Title: NFRKB, Nuclear factor related to kappa-B-binding protein in Homo sapiens (entries 1 to 158 of 316)

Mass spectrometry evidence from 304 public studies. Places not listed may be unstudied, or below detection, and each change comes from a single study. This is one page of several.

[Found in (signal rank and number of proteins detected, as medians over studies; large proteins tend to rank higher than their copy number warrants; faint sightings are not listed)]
• SK-MEL-2 cells  rank 360 of 6600 (1 study)
• JJN-3 cells  rank 830 of 8400 (1 study)
• NCI-H929 cells  rank 910 of 8500 (1 study)
• NCI-H2030 cells  rank 810 of 6200 (1 study)
• LPS141 cells  rank 840 of 6600 (1 study)
• D283 Med cells  rank 1400 of 9600 (1 study)
• RC-K8 cells  rank 1400 of 7800 (1 study)
• OCI-Ly1 cells  rank 1700 of 7900 (1 study)
• aortic smooth muscle cells  rank 1600 of 5300 (1 study)
• trophectoderm-like cells  rank 2400 of 8600 (1 study)
• 1321N1 cells  rank 3000 of 11000 (1 study)
• EBC-1 cells  rank 2400 of 7100 (1 study)
• heart left ventricle  rank 1500 of 2500 (1 study)
• SNU-C5 cells (Homo sapiens with Escherichia coli)  rank 2800 of 9100 (1 study)
• cancer cell lines  rank 2500 of 6900 (2 studies, 2100 to 2800)
• hESC-derived organoids  rank 2500 of 7200 (1 study)
• LNCaP AI cells  rank 2500 of 6700 (1 study)
• SNU-C5 cells  rank 2800 of 8000 (1 study)
• embryoid bodies  rank 3100 of 9500 (1 study)
• K029A cells  rank 2600 of 6600 (1 study)
• NALM-6 cells  rank 2900 of 8100 (1 study)
• TIG-3 cells  rank 2700 of 6700 (1 study)
• SK-MEL-28 cells  rank 3400 of 11000 (1 study)
• HL-60 cells  rank 2500 of 5600 (2 studies, 2000 to 2900)
• tumor  rank 2600 of 6200 (1 study)
• KBM-7 cells  rank 3000 of 7500 (1 study)
• induced regulatory T cells  rank 2000 of 3500 (1 study)
• MDA-MB-468 cells  rank 3100 of 8200 (2 studies, 2900 to 3300)
• THP-1 macrophages (Homo sapiens with Vaccinia virus)  rank 3000 of 7200 (1 study)
• urothelial cells (Homo sapiens with BK polyomavirus)  rank 3000 of 7500 (1 study)
• urothelial cells  rank 3000 of 7500 (1 study)
• MAST109 cells  rank 3300 of 8700 (1 study)
• peripheral blood mononuclear cells  rank 2700 of 5500 (2 studies, 1800 to 3500)
• HCT-15 cells  rank 2600 of 5400 (1 study)
• GP2d cells  rank 2800 of 6200 (1 study)
• BT-20 cells  rank 3300 of 8100 (1 study)
• MEL202 R625G-DEG cells  rank 3200 of 7900 (1 study)
• renal proximal tubular epithelial cells  rank 3200 of 7500 (1 study)
• Mast97 cells  rank 3400 of 8700 (1 study)
• renal proximal tubular epithelial cells (Homo sapiens with BK polyomavirus)  rank 3200 of 7500 (1 study)
• osteosarcoma cells  rank 3100 of 7100 (1 study)
• CD34+ hematopoietic stem/progenitor cells  rank 3100 of 7000 (1 study)
• Kasumi-1 cells  rank 2500 of 4500 (1 study)
• KG-1a cells  rank 2900 of 6000 (1 study)
• activated CD4+ T cells  rank 2200 of 3400 (1 study)
• CD4+ T cells  rank 3400 of 7700 (2 studies, 2900 to 3800)
• iPSC-derived cardiomyocytes  rank 4000 of 11000 (1 study)
• giant cell tumor of bone cells  rank 3200 of 7000 (1 study)
• OCI-AML2 cells  rank 2600 of 4400 (1 study)
• KM12L4a cells  rank 2900 of 5600 (1 study)
• HPAC cells  rank 3100 of 6100 (1 study)
• endometrium  rank 2500 of 4000 (1 study)
• RKO cells  rank 3300 of 7100 (4 studies, 2700 to 4100)
• MEG-01 cells  rank 3400 of 7400 (1 study)
• KM12 cells  rank 3300 of 6700 (1 study)
• HaCaT cells (Homo sapiens with Human alphaherpesvirus 1)  rank 3100 of 5800 (1 study)
• T47D cells  rank 3000 of 5600 (1 study)
• mesenchymal stem cells  rank 3400 of 6900 (2 studies, 2800 to 4000)
• LS180 cells  rank 4300 of 11000 (1 study)
• bone marrow mesenchymal stem cells  rank 3500 of 7100 (1 study)
• MM.1S cells  rank 3600 of 7600 (2 studies, 2900 to 4300)
• U937 cells  rank 3400 of 6800 (2 studies, 2500 to 4300)
• Flp-In 293 cells  rank 3600 of 7700 (1 study)
• T-ALL cells  rank 3600 of 7500 (1 study)
• AML cells  rank 3100 of 5700 (1 study)
• blastocyst  rank 3200 of 5800 (1 study)
• HEK293T cells  rank 3500 of 7100 (18 studies, middle half 3200 to 4700)
• N/TERT-1 keratinocytes  rank 3500 of 6900 (1 study)
• KCNR cells  rank 4000 of 8700 (1 study)
• TEX cells  rank 3500 of 6800 (1 study)
• A375 cells  rank 3600 of 7100 (4 studies, 3100 to 3800)
• MDA-MB-231-LM2 cells  rank 3200 of 5600 (1 study)
• brain microvascular endothelial cells  rank 3100 of 5100 (2 studies, 3000 to 3100)
• Caco-2 cells (Homo sapiens with Severe acute respiratory syndrome coronavirus 2)  rank 3700 of 7400 (1 study)
• brain endothelial cells  rank 4000 of 8500 (1 study)
• Huh7 cells (Homo sapiens with MERS coronavirus)  rank 3600 of 6900 (1 study)
• Caco-2 cells  rank 3700 of 7100 (2 studies, 3600 to 3700)
• naive pluripotent stem cells  rank 2900 of 4300 (1 study)
• foreskin fibroblasts  rank 4100 of 9000 (1 study)
• MDA-MB-231 cells  rank 4100 of 8500 (4 studies, 3200 to 5000)
• SU.86.86 cells  rank 3900 of 7900 (1 study)
• A549 cells (Homo sapiens with Influenza A virus)  rank 4200 of 8800 (2 studies, 2700 to 5600)
• SK-BR-3 cells  rank 3300 of 5700 (2 studies, 2800 to 3900)
• TT cells  rank 4000 of 8100 (1 study)
• 22Rv1 cells  rank 3800 of 7300 (1 study)
• HEK293 cells  rank 3900 of 7500 (13 studies, middle half 3500 to 4200)
• Calu-3 cells  rank 3800 of 7400 (1 study)
• embryonic stem cells  rank 3800 of 7200 (5 studies, 3100 to 4700)
• osteoblasts  rank 3800 of 7100 (1 study)
• THP-1 cells  rank 3500 of 6200 (6 studies, 2300 to 4200)
• cultured breast cell line  rank 3800 of 6900 (1 study)
• iPSC-derived retinal pigment epithelium  rank 3900 of 7600 (1 study)
• Jurkat cells  rank 4000 of 7700 (5 studies, 1600 to 5400)
• fibroblasts (Homo sapiens with Human betaherpesvirus 5)  rank 3800 of 6900 (1 study)
• KYSE-270 cells  rank 4100 of 8300 (1 study)
• SH-SY5Y cells  rank 4300 of 9000 (6 studies, 3100 to 5100)
• SUM159PT cells  rank 3600 of 6400 (3 studies, 3100 to 3700)
• aortic endothelial cells  rank 4200 of 8600 (1 study)
• HaCaT cells  rank 4200 of 8400 (3 studies, 3000 to 5300)
• MCF-7 cells  rank 4000 of 7800 (9 studies, middle half 3400 to 4800)
• proximal tubular epithelial cells  rank 3600 of 6400 (1 study)
• HCT116 cells  rank 4200 of 8300 (7 studies, 3000 to 5900)
• Huh7 cells (Homo sapiens with Severe acute respiratory syndrome coronavirus 2)  rank 4000 of 7600 (1 study)
• memory T cells  rank 3400 of 5500 (1 study)
• valve interstitial cells  rank 4000 of 7600 (1 study)
• kidney endothelial cells  rank 4300 of 8500 (1 study)
• MOLT-4 cells  rank 3400 of 5600 (2 studies, 2700 to 4200)
• lung endothelial cells  rank 4300 of 8500 (1 study)
• LP-1 cells  rank 4200 of 8100 (1 study)
• HFFF-TERT fibroblasts (Homo sapiens with Human betaherpesvirus 5)  rank 3900 of 7000 (2 studies)
• 293T cells (Homo sapiens with Severe acute respiratory syndrome coronavirus 2)  rank 4000 of 7600 (1 study)
• T cells  rank 3400 of 5400 (1 study)
• 293T cells  rank 4100 of 7600 (1 study)
• MD55A3 cells  rank 4100 of 7700 (1 study)
• HT-1080 cells  rank 4300 of 8500 (2 studies, 3800 to 4900)
• liver endothelial cells  rank 4400 of 8400 (1 study)
• Flp-In T-REx 293 cells  rank 4400 of 8300 (1 study)
• cancer-associated fibroblasts  rank 3800 of 6400 (1 study)
• BT-474 cells  rank 4300 of 7700 (2 studies, 3000 to 5600)
• VL-17A cells  rank 3800 of 6100 (1 study)
• A549-ACE2 cells (Homo sapiens with Severe acute respiratory syndrome coronavirus 2)  rank 3900 of 6300 (1 study)
• colorectal cancer organoids  rank 3900 of 6300 (2 studies, 3800 to 3900)
• gastric cancer cell lines  rank 4200 of 7500 (1 study)
• Huh7 cells (Homo sapiens with SARS coronavirus)  rank 4000 of 6500 (1 study)
• adrenal gland  rank 3900 of 6300 (1 study)
• NCI-H1568 cells  rank 4200 of 7200 (1 study)
• A549-ACE2 cells  rank 3900 of 6300 (1 study)
• MCF7 and T47D cells  rank 4300 of 7400 (1 study)
• SK-N-BE(2) cells  rank 4000 of 6600 (2 studies, 3600 to 4500)
• SK-N-BE(2) cells (Homo sapiens with Human alphaherpesvirus 3)  rank 3700 of 5600 (1 study)
• HT-29 cells  rank 4600 of 8300 (4 studies, 2300 to 5400)
• induced neurons  rank 4500 of 8100 (2 studies, 4100 to 4900)
• hTERT RPE-1 cells  rank 4400 of 7800 (2 studies, 3400 to 5500)
• cardiac endothelial cells  rank 4600 of 8400 (1 study)
• HepG2 cells  rank 4600 of 8200 (9 studies, middle half 3700 to 5200)
• mesangial cells  rank 4200 of 6800 (1 study)
• HAP1 cells  rank 4300 of 7200 (7 studies, 3000 to 6100)
• Huh7 cells  rank 4400 of 7600 (7 studies, 3400 to 5100)
• iPSC-derived neuronal cells  rank 4400 of 7600 (1 study)
• dermal microvascular endothelial cells  rank 4100 of 6500 (1 study)
• K562 cells  rank 4500 of 7900 (6 studies, 3600 to 5100)
• OPM-2 cells  rank 4600 of 8100 (1 study)
• Ramos cells  rank 4200 of 6800 (1 study)
• HEL cells  rank 3800 of 5500 (1 study)
• naive T cells  rank 3800 of 5400 (1 study)
• MOLM-13 cells  rank 4200 of 6600 (2 studies, 2600 to 5900)
• blood outgrowth endothelial cells  rank 4700 of 8300 (1 study)
• induced pluripotent stem cells  rank 4600 of 7800 (9 studies, middle half 3500 to 4800)
• prostate cancer cells  rank 4800 of 8400 (2 studies, 4300 to 5200)
• MV4-11 cells  rank 4500 of 7400 (3 studies, 4100 to 5200)
• cultured cancer cells  rank 4800 of 8300 (1 study)
• SEM cells  rank 4700 of 8100 (1 study)
• iPSC-derived neural cells  rank 4800 of 8300 (1 study)
• HEL92.1.7 cells  rank 4000 of 5800 (1 study)
• AsPC-1 cells  rank 4300 of 6700 (1 study)
• Calu-3 cells (Homo sapiens with Severe acute respiratory syndrome coronavirus 2)  rank 4600 of 7400 (2 studies, 4100 to 5000)
• glioblastoma cells  rank 4500 of 7200 (1 study)
• VCaP cells  rank 4500 of 7100 (1 study)